**NCU00505 Small nuclear ribonucleoprotein Sm D1, Neurospora crassa**

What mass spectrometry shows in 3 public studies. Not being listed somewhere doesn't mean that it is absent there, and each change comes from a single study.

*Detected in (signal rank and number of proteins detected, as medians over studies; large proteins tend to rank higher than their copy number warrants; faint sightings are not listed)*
cultured cells  #1400 of 3200 (2 studies, 1200 to 1600)
mycelium  #2100 of 3600 (1 study)
conidia  #2200 of 3600 (1 study)